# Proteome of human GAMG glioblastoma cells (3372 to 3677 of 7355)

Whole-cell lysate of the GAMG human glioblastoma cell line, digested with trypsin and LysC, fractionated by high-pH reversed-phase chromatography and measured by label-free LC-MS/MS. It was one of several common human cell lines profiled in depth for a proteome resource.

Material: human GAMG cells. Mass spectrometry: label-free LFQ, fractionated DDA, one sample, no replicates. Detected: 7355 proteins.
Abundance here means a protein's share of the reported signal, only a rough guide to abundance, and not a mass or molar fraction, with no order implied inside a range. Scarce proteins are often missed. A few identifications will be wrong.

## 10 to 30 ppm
ABI2 (Abl interactor 2); ACAP2 (Arf-GAP with coiled-coil, ANK repeat and PH domain-containing protein 2); ACP2 (Lysosomal acid phosphatase); ACYP1 (Acylphosphatase-1); AGO2 (Protein argonaute-2); AIDA (Axin interactor, dorsalization-associated protein); AIFM2 (Ferroptosis suppressor protein 1); AKT1S1 (Proline-rich AKT1 substrate 1); ALDH16A1 (Aldehyde dehydrogenase family 16 member A1); ALG1 (Chitobiosyldiphosphodolichol beta-mannosyltransferase); ALG3 (Dol-P-Man:Man(5)GlcNAc(2)-PP-Dol alpha-1,3-mannosyltransferase); ANAPC5 (Anaphase-promoting complex subunit 5); ANKS1A (Ankyrin repeat and SAM domain-containing protein 1A); APOBEC3C (DNA dC->dU-editing enzyme APOBEC-3C); APPL2 (DCC-interacting protein 13-beta).
ARHGAP12 (Rho GTPase-activating protein 12); ASAP1 (Arf-GAP with SH3 domain, ANK repeat and PH domain-containing protein 1); ASCC2 (Activating signal cointegrator 1 complex subunit 2); ATG4B (Cysteine protease ATG4B); ATP8B1 (Phospholipid-transporting ATPase IC); B3GLCT (Beta-1,3-glucosyltransferase); B4DUT2 (Protein KRI1 homolog); BABAM1 (BRISC and BRCA1-A complex member 1); BCAR3 (Breast cancer anti-estrogen resistance protein 3); BET1 (BET1 homolog); BRD3 (Bromodomain-containing protein 3); BROX (BRO1 domain-containing protein BROX); BUD31 (Protein BUD31 homolog); C11orf54 (Ester hydrolase C11orf54); CACNA2D1 (Voltage-dependent calcium channel subunit alpha-2/delta-1).
CALB2 (Calretinin); CALCOCO2 (Calcium-binding and coiled-coil domain-containing protein 2); CAMSAP2 (Calmodulin-regulated spectrin-associated protein 2); CCDC12 (Coiled-coil domain-containing protein 12); CCDC43 (Coiled-coil domain-containing protein 43); CCDC51 (Mitochondrial potassium channel); CDC20 (Cell division cycle protein 20 homolog); CDCA3 (Cell division cycle-associated protein 3); CDK16 (Cyclin-dependent kinase 16); CDK7 (Cyclin-dependent kinase 7); CDKN2AIP (CDKN2A-interacting protein); CDKN2AIPNL (CDKN2AIP N-terminal-like protein); CEND1 (Cell cycle exit and neuronal differentiation protein 1); CENPH (Centromere protein H); CEP295 (Centrosomal protein of 295 kDa).
CEP55 (Centrosomal protein of 55 kDa); CEP97 (Centrosomal protein of 97 kDa); CETN2 (Centrin-2); CFAP20 (Cilia- and flagella-associated protein 20); CFDP1 (Craniofacial development protein 1); CGGBP1 (CGG triplet repeat-binding protein 1); CHAF1B (Chromatin assembly factor 1 subunit B); CHMP6 (Charged multivesicular body protein 6); CIRBP (Cold-inducible RNA-binding protein); CISD1 (CDGSH iron-sulfur domain-containing protein 1); CKS1B (Cyclin-dependent kinases regulatory subunit 1); CLU (Clusterin); CNOT3 (CCR4-NOT transcription complex subunit 3); CNTNAP1 (Contactin-associated protein 1); COG1 (Conserved oligomeric Golgi complex subunit 1).
COPS7B (COP9 signalosome complex subunit 7b); COQ5 (2-methoxy-6-polyprenyl-1,4-benzoquinol methylase, mitochondrial); COX7A2L (Cytochrome c oxidase subunit 7A2-like, mitochondrial); CXorf38 (Uncharacterized protein CXorf38); DCP1A (mRNA-decapping enzyme 1A); DDX52 (Probable ATP-dependent RNA helicase DDX52); DERA (Deoxyribose-phosphate aldolase); DHRS4/DHRS4L2 (Dehydrogenase/reductase SDR family member 4); DNAJC1 (DnaJ homolog subfamily C member 1); DNAJC10 (DnaJ homolog subfamily C member 10); DNAJC19 (Mitochondrial import inner membrane translocase subunit TIM14); DOHH (Deoxyhypusine hydroxylase); EIF1AD (Probable RNA-binding protein EIF1AD); EML3 (Echinoderm microtubule-associated protein-like 3); EPM2AIP1 (EPM2A-interacting protein 1).
ERAL1 (GTPase Era, mitochondrial); ERCC3 (General transcription and DNA repair factor IIH helicase/translocase subunit XPB); ERLEC1 (Endoplasmic reticulum lectin 1); EXOC8 (Exocyst complex component 8); FADS1 (Acyl-CoA (8-3)-desaturase); FAM169A (Soluble lamin-associated protein of 75 kDa); FAM83D (Protein FAM83D); FASTKD5 (FAST kinase domain-containing protein 5, mitochondrial); FBXL18 (F-box/LRR-repeat protein 18); FCHO2 (F-BAR domain only protein 2); FNBP1L (Formin-binding protein 1-like); FNBP4 (Formin-binding protein 4); FXYD5 (FXYD domain-containing ion transport regulator 5); GATAD2B (Transcriptional repressor p66-beta); GBP2 (Guanylate-binding protein 2).
GCC1 (GRIP and coiled-coil domain-containing protein 1); GEMIN6 (Gem-associated protein 6); GGA3 (ADP-ribosylation factor-binding protein GGA3); GGH (Gamma-glutamyl hydrolase); GINS4 (DNA replication complex GINS protein SLD5); GIT2 (GIT ArfGAP 2); GLMN (Glomulin); GLRX (Glutaredoxin-1); GLUL (Glutamine synthetase); GOSR1 (Golgi SNAP receptor complex member 1); GPC1 (Glypican-1); GTF2E2 (Transcription initiation factor IIE subunit beta); GTPBP1 (GTP-binding protein 1); GTPBP10 (GTP-binding protein 10); H3-3A/H3-5 (Histone H3.3).
HDAC6 (Protein deacetylase HDAC6); HEATR3 (HEAT repeat-containing protein 3); HEL-S-273 (Epididymis secretory protein Li 273); HNF4A (Hepatocyte nuclear factor 4-alpha); HSPA2 (Heat shock-related 70 kDa protein 2); HSPB8 (Heat shock protein beta-8); IFIT1 (Antiviral innate immune response effector IFIT1); IL17RA (Interleukin-17 receptor A); IMPDH1 (Inosine-5'-monophosphate dehydrogenase 1); INTS7 (Integrator complex subunit 7); ISCU (Iron-sulfur cluster assembly enzyme ISCU); ISY1 (Pre-mRNA-splicing factor ISY1 homolog); ITPRID2 (Protein ITPRID2); KCTD5 (BTB/POZ domain-containing protein KCTD5); KDELR1 (ER lumen protein-retaining receptor 1).
KDSR (3-ketodihydrosphingosine reductase); KIF22 (Kinesin-like protein KIF22); KIF3A (Kinesin-like protein KIF3A); KNOP1 (Lysine-rich nucleolar protein 1); KRT86 (Keratin, type II cuticular Hb6); KTI12 (Protein KTI12 homolog); L2HGDH (L-2-hydroxyglutarate dehydrogenase, mitochondrial); LGALSL (Galectin-related protein); LMAN2L (VIP36-like protein); LMF2 (Lipase maturation factor 2); LUC7L (Putative RNA-binding protein Luc7-like 1); MAK16 (Protein MAK16 homolog); MAN2A1 (Alpha-mannosidase 2); MAP2K4 (Dual specificity mitogen-activated protein kinase kinase 4); MAP4K5 (Mitogen-activated protein kinase kinase kinase kinase 5).
MAPK1IP1L (MAPK-interacting and spindle-stabilizing protein-like); MCAM (Cell surface glycoprotein MUC18); MCRIP1 (Mapk-regulated corepressor-interacting protein 1); MED14 (Mediator of RNA polymerase II transcription subunit 14); MED15 (Mediator of RNA polymerase II transcription subunit 15); METTL16 (RNA N(6)-adenosine-methyltransferase METTL16); MIA2 (Melanoma inhibitory activity protein 2); MKRN2 (E3 ubiquitin-protein ligase makorin-2); MNAT1 (CDK-activating kinase assembly factor MAT1); MOCS2 (Molybdopterin synthase catalytic subunit); MRPL3 (Large ribosomal subunit protein uL3m); MRPL41 (Large ribosomal subunit protein mL41); MRPL43 (Large ribosomal subunit protein mL43); MRPL58 (Large ribosomal subunit protein mL62); MRPS12 (Small ribosomal subunit protein uS12m).
MRPS14 (Small ribosomal subunit protein uS14m); MRPS18A (Large ribosomal subunit protein mL66); MSMO1 (Methylsterol monooxygenase 1); MTCH1 (Mitochondrial carrier homolog 1); MTMR12 (Myotubularin-related protein 12); MTPAP (Poly(A) RNA polymerase, mitochondrial); MTRR (Methionine synthase reductase); MYADM (Myeloid-associated differentiation marker); NAA20 (N-alpha-acetyltransferase 20); NACC1 (Nucleus accumbens-associated protein 1); NCS1 (Neuronal calcium sensor 1); NDE1 (Nuclear distribution protein nudE homolog 1); NDUFB3 (NADH dehydrogenase [ubiquinone] 1 beta subcomplex subunit 3); NDUFB6 (NADH dehydrogenase [ubiquinone] 1 beta subcomplex subunit 6); NECAP1 (Adaptin ear-binding coat-associated protein 1).
NIPSNAP1 (Protein NipSnap homolog 1); NOL7 (U3 small nucleolar RNA-associated protein NOL7); NOL8 (Nucleolar protein 8); NOL9 (Polynucleotide 5'-hydroxyl-kinase NOL9); OCLN (Occludin); OPTN (Optineurin); ORC2 (Origin recognition complex subunit 2); ORC3 (Origin recognition complex subunit 3); PARP14 (Protein mono-ADP-ribosyltransferase PARP14); PCF11 (Pre-mRNA cleavage complex 2 protein Pcf11); PDE5A (cGMP-specific 3',5'-cyclic phosphodiesterase); PDPK1/PDPK2P (3-phosphoinositide-dependent protein kinase 1); PDZD11 (PDZ domain-containing protein 11); PEF1 (Peflin); PEX14 (Peroxisomal membrane protein PEX14).
PEX19/DCAF8 (Peroxisomal biogenesis factor 19); PHC2 (Polyhomeotic-like protein 2); PHLDB2 (Pleckstrin homology-like domain family B member 2); PIP4K2B (Phosphatidylinositol 5-phosphate 4-kinase type-2 beta); PLCL1 (Inactive phospholipase C-like protein 1); PLGRKT (Plasminogen receptor (KT)); PLK1 (Serine/threonine-protein kinase PLK1); PLXNA1 (Plexin-A1); POGZ (Pogo transposable element with ZNF domain); POLR1B (DNA-directed RNA polymerase I subunit RPA2); POLR1F (DNA-directed RNA polymerase I subunit RPA43); POLR2G (DNA-directed RNA polymerase II subunit RPB7); POLR2L (DNA-directed RNA polymerases I, II, and III subunit RPABC5); POLR2M (DNA-directed RNA polymerase II subunit GRINL1A, isoforms 4/5); PPAN (Suppressor of SWI4 1 homolog).
PPHLN1 (Periphilin 1); PPIL2 (RING-type E3 ubiquitin-protein ligase PPIL2); PPIL3 (Peptidyl-prolyl cis-trans isomerase-like 3); PPM1B (Protein phosphatase 1B); PPP1R11 (E3 ubiquitin-protein ligase PPP1R11); PRKAB1 (5'-AMP-activated protein kinase subunit beta-1); PRKAG1 (5'-AMP-activated protein kinase subunit gamma-1); PRKCD (Protein kinase C delta type); PRSS23 (Serine protease 23); PTPN2 (Tyrosine-protein phosphatase non-receptor type 2); PUS1 (tRNA pseudouridine synthase); QTRT1 (Queuine tRNA-ribosyltransferase catalytic subunit 1); R3HDM1 (R3H domain-containing protein 1); RAD1 (Cell cycle checkpoint protein RAD1); RANBP9 (Ran-binding protein 9).
RAPGEF6 (Rap guanine nucleotide exchange factor 6); RASA3 (Ras GTPase-activating protein 3); RASAL2 (Ras GTPase-activating protein nGAP); RBBP5 (Retinoblastoma-binding protein 5); RBCK1 (RanBP-type and C3HC4-type zinc finger-containing protein 1); RBX1 (E3 ubiquitin-protein ligase RBX1); RCOR1 (REST corepressor 1); RDH14 (Retinol dehydrogenase 14); REXO4 (RNA exonuclease 4); RFTN1 (Raftlin); RIOK2 (Serine/threonine-protein kinase RIO2); RPP30 (Ribonuclease P protein subunit p30); RPRD2 (Regulation of nuclear pre-mRNA domain-containing protein 2); RRP8 (Ribosomal RNA-processing protein 8); SBNO1 (Protein strawberry notch homolog 1).
SCCPDH (Saccharopine dehydrogenase-like oxidoreductase); SDC4 (Syndecan-4); SEC14L2 (SEC14-like protein 2); SEPTIN3 (Neuronal-specific septin-3); SGPL1 (Sphingosine-1-phosphate lyase 1); SHC1 (SHC-transforming protein 1); SHPK (Sedoheptulokinase); SIL1 (Nucleotide exchange factor SIL1); SLC1A4 (Neutral amino acid transporter A); SLX9 (Ribosome biogenesis protein SLX9 homolog); SMARCA2 (SWI/SNF-related matrix-associated actin-dependent regulator of chromatin subfamily A member 2); SMARCB1 (SWI/SNF-related matrix-associated actin-dependent regulator of chromatin subfamily B member 1); SMG8 (Nonsense-mediated mRNA decay factor SMG8); SMNDC1 (Survival of motor neuron-related-splicing factor 30); SOS1 (Son of sevenless homolog 1).
SPAG7 (Sperm-associated antigen 7); SPDL1 (Protein Spindly); SQLE (Squalene monooxygenase); SRBD1 (S1 RNA-binding domain-containing protein 1); SRC (Proto-oncogene tyrosine-protein kinase Src); SRP19 (Signal recognition particle 19 kDa protein); SRSF4 (Serine/arginine-rich splicing factor 4); SSU72 (RNA polymerase II subunit A C-terminal domain phosphatase SSU72); STAG1 (Cohesin subunit SA-1); STK3 (Serine/threonine-protein kinase 3); STK38 (Serine/threonine-protein kinase 38); SUN2 (SUN domain-containing protein 2); SYNGR2 (Synaptogyrin-2); TAF7 (Transcription initiation factor TFIID subunit 7); TARS2 (Threonine--tRNA ligase, mitochondrial).
TDRD7 (Tudor domain-containing protein 7); TFB2M (Dimethyladenosine transferase 2, mitochondrial); THADA (tRNA (32-2'-O)-methyltransferase regulator THADA); THYN1 (Thymocyte nuclear protein 1); TIA1 (Cytotoxic granule associated RNA binding protein TIA1); TIGAR (Fructose-2,6-bisphosphatase TIGAR); TLK2 (Serine/threonine-protein kinase tousled-like 2); TMA16 (Translation machinery-associated protein 16); TMBIM6 (Bax inhibitor 1); TMEM41B (Transmembrane protein 41B); TMEM87A (Transmembrane protein 87A); TMX4 (Thioredoxin-related transmembrane protein 4); TOE1 (Target of EGR1 protein 1); TOM1L2 (TOM1-like protein 2); TP53 (Cellular tumor antigen p53).
TPBG (Trophoblast glycoprotein); TRAM2 (Translocating chain-associated membrane protein 2); TRAPPC4 (Trafficking protein particle complex subunit 4); TRAPPC8 (Trafficking protein particle complex subunit 8); TRIM32 (E3 ubiquitin-protein ligase TRIM32); TSC1 (Hamartin); TSC22D2 (TSC22 domain family protein 2); TTC27 (Tetratricopeptide repeat protein 27); TUBGCP5 (Gamma-tubulin complex component 5); UBE2E2 (Ubiquitin-conjugating enzyme E2 E2); UBE2H (Ubiquitin-conjugating enzyme E2 H); UBP1 (Upstream-binding protein 1); UBR2 (E3 ubiquitin-protein ligase UBR2); UBXN6 (UBX domain-containing protein 6); UEVLD (Ubiquitin-conjugating enzyme E2 variant 3).
UFSP2 (Ufm1-specific protease 2); UNC119B (Protein unc-119 homolog B); UQCC2 (Ubiquinol-cytochrome c reductase complex assembly factor 2); URB2 (Unhealthy ribosome biogenesis protein 2 homolog); UTP11 (Probable U3 small nucleolar RNA-associated protein 11); UTP25 (U3 small nucleolar RNA-associated protein 25 homolog); VPS37A (Vacuolar protein sorting-associated protein 37A); VPS37B (Vacuolar protein sorting-associated protein 37B); VPS39 (Vam6/Vps39-like protein); VPS41 (Vacuolar protein sorting-associated protein 41 homolog); VPS50 (Syndetin); WDR6 (tRNA (34-2'-O)-methyltransferase regulator WDR6); WTAP (Pre-mRNA-splicing regulator WTAP); XIAP (E3 ubiquitin-protein ligase XIAP); XRCC4 (DNA repair protein XRCC4).
YIF1A (Protein YIF1A); YRDC (Threonylcarbamoyl-AMP synthase); ZC3H7A (Zinc finger CCCH domain-containing protein 7A); ZFYVE16 (Zinc finger FYVE domain-containing protein 16); ZMYND8 (MYND-type zinc finger-containing chromatin reader ZMYND8); ZNF148 (Zinc finger protein 148).